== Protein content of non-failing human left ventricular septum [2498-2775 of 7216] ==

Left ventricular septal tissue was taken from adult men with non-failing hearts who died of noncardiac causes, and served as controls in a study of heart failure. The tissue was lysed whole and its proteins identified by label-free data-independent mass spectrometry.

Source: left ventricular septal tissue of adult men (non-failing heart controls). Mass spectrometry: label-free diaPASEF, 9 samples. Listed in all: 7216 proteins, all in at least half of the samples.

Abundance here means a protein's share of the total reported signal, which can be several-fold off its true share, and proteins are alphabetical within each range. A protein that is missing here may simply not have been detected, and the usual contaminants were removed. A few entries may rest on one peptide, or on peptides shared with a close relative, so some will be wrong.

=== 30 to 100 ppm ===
gene	protein_name
ARIH2	E3 ubiquitin-protein ligase ARIH2
CD109	CD109 antigen
CYRIB	CYFIP-related Rac1 interactor B
ITGA1	Integrin alpha-1
MRPS35	Small ribosomal subunit protein mS35
RAB24	Ras-related protein Rab-24
UBL4A	Ubiquitin-like protein 4A

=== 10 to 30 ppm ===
gene_name	protein_name
ABCB11	Bile salt export pump
ABCF3	ATP-binding cassette sub-family F member 3
ABHD11	sn-1-specific diacylglycerol lipase ABHD11
ACTL6A	Actin-like protein 6A
ADCY9	Adenylate cyclase type 9
ADH1C	Alcohol dehydrogenase 1C
AGO1	Protein argonaute-1
AGO2	Protein argonaute-2
AKT1S1	Proline-rich AKT1 substrate 1
AP3M1	AP-3 complex subunit mu-1
APOL2	Apolipoprotein L2
ARHGEF7	Rho guanine nucleotide exchange factor 7
ARLN	Sarcoplasmic/endoplasmic reticulum calcium ATPase regulator ARLN
ASL	Argininosuccinate lyase
ATP6V1B1	V-type proton ATPase subunit B, kidney isoform
BABAM1	BRISC and BRCA1-A complex member 1
BABAM2	BRISC and BRCA1-A complex member 2
BDH2	Dehydrogenase/reductase SDR family member 6
BOLA2	BolA-like protein 2
BPGM	Bisphosphoglycerate mutase
CARHSP1	Calcium-regulated heat-stable protein 1
CCDC47	PAT complex subunit CCDC47
CCDC50	Coiled-coil domain-containing protein 50
CD44	CD44 antigen
CD58	Lymphocyte function-associated antigen 3
CD63	CD63 antigen
CDK4	Cyclin-dependent kinase 4
CDK5RAP3	CDK5 regulatory subunit-associated protein 3
CENPV	Centromere protein V
CES1P1	Putative inactive carboxylesterase 4
CHCHD6	MICOS complex subunit MIC25
CHD8	Chromodomain-helicase-DNA-binding protein 8
CHMP2B	Charged multivesicular body protein 2b
CHMP4A	Charged multivesicular body protein 4a
CHMP5	Charged multivesicular body protein 5
CHMP7	Charged multivesicular body protein 7
CLCN7	H(+)/Cl(-) exchange transporter 7
CLIC2	Chloride intracellular channel protein 2
CLYBL	Citramalyl-CoA lyase, mitochondrial
COLGALT1	Procollagen galactosyltransferase 1
COPE	Coatomer subunit epsilon
COQ10B	Coenzyme Q-binding protein COQ10 homolog B, mitochondrial
CPNE1	Copine-1
CRBN	Protein cereblon
CYBRD1	Plasma membrane ascorbate-dependent reductase CYBRD1
CYGB	Cytoglobin
DCAKD	Dephospho-CoA kinase domain-containing protein
DCTN6	Dynactin subunit 6
DCUN1D2	DCN1-like protein 2
DHCR7	7-dehydrocholesterol reductase
DMAC2	Distal membrane-arm assembly complex protein 2
DMTN	Dematin
DNAJC21	DnaJ homolog subfamily C member 21
DPM1	Dolichol-phosphate mannosyltransferase subunit 1
DPYSL4	Dihydropyrimidinase-related protein 4
EEFSEC	Selenocysteine-specific elongation factor
EFR3A	Protein EFR3 homolog A
EGFLAM	Pikachurin
EIF3H	Eukaryotic translation initiation factor 3 subunit H
EMC10	ER membrane protein complex subunit 10
EMC7	Endoplasmic reticulum membrane protein complex subunit 7
EPN1	Epsin-1
EPN2	Epsin-2
ERMP1	Endoplasmic reticulum metallopeptidase 1
FAM136A	Protein FAM136A
FASTKD2	FAST kinase domain-containing protein 2, mitochondrial
FASTKD5	FAST kinase domain-containing protein 5, mitochondrial
FKBP9	Peptidyl-prolyl cis-trans isomerase FKBP9
FNDC3B	Fibronectin type III domain-containing protein 3B
FTH1	Ferritin heavy chain
GATC	Glutamyl-tRNA(Gln) amidotransferase subunit C, mitochondrial
GATD1	Glutamine amidotransferase-like class 1 domain-containing protein 1
GCAT	2-amino-3-ketobutyrate coenzyme A ligase, mitochondrial
GIMAP4	GTPase IMAP family member 4
GLUL	Glutamine synthetase
GMPPA	Mannose-1-phosphate guanylyltransferase regulatory subunit alpha
GPAA1	GPI-anchor transamidase component GPAA1
GTF2I	General transcription factor II-I
GTPBP2	GTP-binding protein 2
GUK1	Guanylate kinase
H1-3	Histone H1.3
H2AZ1/H2AZ2	Histone H2A.Z
HCN1	Potassium/sodium hyperpolarization-activated cyclic nucleotide-gated channel 1
HDGF	Hepatoma-derived growth factor
HGS	Hepatocyte growth factor-regulated tyrosine kinase substrate
HINT3	Adenosine 5'-monophosphoramidase HINT3
HNRNPAB	Heterogeneous nuclear ribonucleoprotein A/B
ICAM1	Intercellular adhesion molecule 1
IER3IP1	Immediate early response 3-interacting protein 1
IGHV3-35	Probable non-functional immunoglobulin heavy variable 3-35
IGHV3-49	Immunoglobulin heavy variable 3-49
IGHV3-9	Immunoglobulin heavy variable 3-9
IGHV4-34	Immunoglobulin heavy variable 4-34
IGHV5-51	Immunoglobulin heavy variable 5-51
IGKV4-1	Immunoglobulin kappa variable 4-1
IGLV3-9	Immunoglobulin lambda variable 3-9
ITGAM	Integrin alpha-M
ITPR1	Inositol 1,4,5-trisphosphate-gated calcium channel ITPR1
JPT2	Jupiter microtubule associated homolog 2
KANK1	KN motif and ankyrin repeat domain-containing protein 1
KIFBP	KIF-binding protein
L1RE1	LINE-1 retrotransposable element ORF1 protein
LETMD1	LETM1 domain-containing protein 1
LGMN	Legumain
LIMA1	LIM domain and actin-binding protein 1
LMAN2L	VIP36-like protein
LSM12	Protein LSM12
LUC7L	Putative RNA-binding protein Luc7-like 1
LUC7L2	Putative RNA-binding protein Luc7-like 2
LYN	Tyrosine-protein kinase Lyn
MAP1A	Microtubule-associated protein 1A
MARS2	Methionine--tRNA ligase, mitochondrial
MCFD2	Multiple coagulation factor deficiency protein 2
METAP1	Methionine aminopeptidase 1
METTL17	Ribosome assembly protein METTL17, mitochondrial
MGST1	Microsomal glutathione S-transferase 1
MRPL14	Large ribosomal subunit protein uL14m
MRPL3	Large ribosomal subunit protein uL3m
MRPL38	Large ribosomal subunit protein mL38
MRPL49	Large ribosomal subunit protein mL49
MRPS2	Small ribosomal subunit protein uS2m
MSRB3	Methionine-R-sulfoxide reductase B3
MYADM	Myeloid-associated differentiation marker
MYCBP	c-Myc-binding protein
MYLK	Myosin light chain kinase, smooth muscle
MYOCD	Myocardin
MYOF	Myoferlin
NAGA	Alpha-N-acetylgalactosaminidase
NCDN	Neurochondrin
NDUFAF7	Protein arginine methyltransferase NDUFAF7, mitochondrial
NFIA	Nuclear factor 1 A-type
NLN	Neurolysin, mitochondrial
NMD3	60S ribosomal export protein NMD3
NMNAT1	Nicotinamide/nicotinic acid mononucleotide adenylyltransferase 1
NMNAT3	Nicotinamide/nicotinic acid mononucleotide adenylyltransferase 3
NSDHL	Sterol-4-alpha-carboxylate 3-dehydrogenase, decarboxylating
NT5C	5'(3')-deoxyribonucleotidase, cytosolic type
NT5C2	Cytosolic purine 5'-nucleotidase
NT5C3B	7-methylguanosine phosphate-specific 5'-nucleotidase
NUDT14	Uridine diphosphate glucose pyrophosphatase NUDT14
NUDT21	Cleavage and polyadenylation specificity factor subunit 5
NUDT4	Diphosphoinositol polyphosphate phosphohydrolase 2
NUDT5	ADP-sugar pyrophosphatase
NUDT6	Nucleoside diphosphate-linked moiety X motif 6
OGDHL	2-oxoglutarate dehydrogenase-like, mitochondrial
OGT	UDP-N-acetylglucosamine--peptide N-acetylglucosaminyltransferase 110 kDa subunit
OSBPL1A	Oxysterol-binding protein-related protein 1
OSBPL9	Oxysterol-binding protein-related protein 9
OXA1L	Mitochondrial inner membrane protein OXA1L
P4HA1	Prolyl 4-hydroxylase subunit alpha-1
PABPN1	Polyadenylate-binding protein 2
PAK2	Serine/threonine-protein kinase PAK 2
PARS2	Probable proline--tRNA ligase, mitochondrial
PDCD10	Programmed cell death protein 10
PDLIM7	PDZ and LIM domain protein 7
PDZD11	PDZ domain-containing protein 11
PGAM5	Serine/threonine-protein phosphatase PGAM5, mitochondrial
PHGDH	D-3-phosphoglycerate dehydrogenase
PHKA2	Phosphorylase b kinase regulatory subunit alpha, liver isoform
PIGBOS1	Protein PIGBOS1
PITHD1	PITH domain-containing protein 1
POTEI	POTE ankyrin domain family member I
PPP1R3G	Protein phosphatase 1 regulatory subunit 3G
PPP2R5C	Serine/threonine-protein phosphatase 2A 56 kDa regulatory subunit gamma isoform
PPP2R5E	Serine/threonine-protein phosphatase 2A 56 kDa regulatory subunit epsilon isoform
PPP3CB	Serine/threonine-protein phosphatase 2B catalytic subunit beta isoform
PPP3R1	Calcineurin subunit B type 1
PRAF2	PRA1 family protein 2
PRKACB	cAMP-dependent protein kinase catalytic subunit beta
PRKCA	Protein kinase C alpha type
PRKG1	cGMP-dependent protein kinase 1
PROS1	Vitamin K-dependent protein S
PRPSAP1	Phosphoribosyl pyrophosphate synthase-associated protein 1
PSMD8	26S proteasome non-ATPase regulatory subunit 8
PTER	N-acetyltaurine hydrolase
Q6ZSR9	Uncharacterized protein FLJ45252
RAB4A	Ras-related protein Rab-4A
RAB6B	Ras-related protein Rab-6B
RABEP1	Rab GTPase-binding effector protein 1
RAP1A	Ras-related protein Rap-1A
RBKS	Ribokinase
RBM8A	RNA-binding protein 8A
RDH14	Retinol dehydrogenase 14
RETN	Resistin
RNASEH2B	Ribonuclease H2 subunit B
RPA1	Replication protein A 70 kDa DNA-binding subunit
RPL10L	Ribosomal protein uL16-like
RPL36A/RPL36AL	Large ribosomal subunit protein eL42
RPS27L	Ribosomal protein eS27-like
RPS4Y1	Small ribosomal subunit protein eS4, Y isoform 1
RTN2	Reticulon-2
RTN4IP1	NAD(P)H oxidoreductase RTN4IP1, mitochondrial
S100A16	Protein S100-A16
SAR1A	Small COPII coat GTPase SAR1A
SAT2	Thialysine N-epsilon-acetyltransferase
SDHAF2	Succinate dehydrogenase assembly factor 2, mitochondrial
SEC23IP	SEC23-interacting protein
SETD7	Histone-lysine N-methyltransferase SETD7
SF3B1	Splicing factor 3B subunit 1
SF3B2	Splicing factor 3B subunit 2
SH3KBP1	SH3 domain-containing kinase-binding protein 1
SHC1	SHC-transforming protein 1
SHE	SH2 domain-containing adapter protein E
SHOC2	Leucine-rich repeat protein SHOC-2
SIRT2	NAD-dependent protein deacetylase sirtuin-2
SKIC8	Superkiller complex protein 8
SLC12A4	Solute carrier family 12 member 4
SLC25A16	Solute carrier family 25 member 16
SLC25A46	Mitochondrial outer membrane protein SLC25A46
SLC4A1AP	Kanadaptin
SNAP29	Synaptosomal-associated protein 29
SNRNP200	U5 small nuclear ribonucleoprotein 200 kDa helicase
SPCS3	Signal peptidase complex subunit 3
SPTBN2	Spectrin beta chain, non-erythrocytic 2
SRRM2	Serine/arginine repetitive matrix protein 2
STAMBP	STAM-binding protein
STING1	Stimulator of interferon genes protein
STT3A	Dolichyl-diphosphooligosaccharide--protein glycosyltransferase subunit STT3A
STX12	Syntaxin-12
STXBP3	Syntaxin-binding protein 3
STXBP6	Syntaxin-binding protein 6
SULT1A1	Sulfotransferase 1A1
SUN1	SUN domain-containing protein 1
SURF4	Surfeit locus protein 4
SYPL2	Synaptophysin-like protein 2
TANC1	Protein TANC1
TARS2	Threonine--tRNA ligase, mitochondrial
TBCC	Tubulin-specific chaperone C
TECTA	Alpha-tectorin
TEX264	Testis-expressed protein 264
TGFB1I1	Transforming growth factor beta-1-induced transcript 1 protein
TGS1	Trimethylguanosine synthase
TIMM23	Mitochondrial import inner membrane translocase subunit Tim23
TIMP3	Metalloproteinase inhibitor 3
TJP2	Tight junction protein 2
TK2	Thymidine kinase 2, mitochondrial
TMEM160	Transmembrane protein 160
TMEM223	Transmembrane protein 223
TMEM230	Transmembrane protein 230
TMEM256	Transmembrane protein 256
TNKS1BP1	182 kDa tankyrase-1-binding protein
TPD52	Tumor protein D52
TPR	Nucleoprotein TPR
TRIM63	E3 ubiquitin-protein ligase TRIM63
TRIOBP	TRIO and F-actin-binding protein
TRIP6	Thyroid receptor-interacting protein 6
UBA5	Ubiquitin-like modifier-activating enzyme 5
UBAP2L	Ubiquitin-associated protein 2-like
UBE2B	Ubiquitin-conjugating enzyme E2 B
UBE3C	Ubiquitin-protein ligase E3C
UBFD1	Ubiquitin domain-containing protein UBFD1
UBR3	E3 ubiquitin-protein ligase UBR3
UBXN2B	UBX domain-containing protein 2B
UBXN6	UBX domain-containing protein 6
UFC1	Ubiquitin-fold modifier-conjugating enzyme 1
UNG	Uracil-DNA glycosylase
UQCC1	Ubiquinol-cytochrome c reductase complex assembly factor 1
UQCC3	Ubiquinol-cytochrome-c reductase complex assembly factor 3
UQCC6	Ubiquinol-cytochrome c reductase complex assembly factor 6
VAC14	Protein VAC14 homolog
VPS13A	Intermembrane lipid transfer protein VPS13A
VPS26B	Vacuolar protein sorting-associated protein 26B
VPS28	Vacuolar protein sorting-associated protein 28 homolog
VPS35L	VPS35 endosomal protein-sorting factor-like
WDR37	WD repeat-containing protein 37
WDR82	WD repeat-containing protein 82
YES1	Tyrosine-protein kinase Yes
YME1L1	ATP-dependent zinc metalloprotease YME1L1
YTHDF3	YTH domain-containing family protein 3
ZMPSTE24	CAAX prenyl protease 1 homolog
ZNF397	Zinc finger protein 397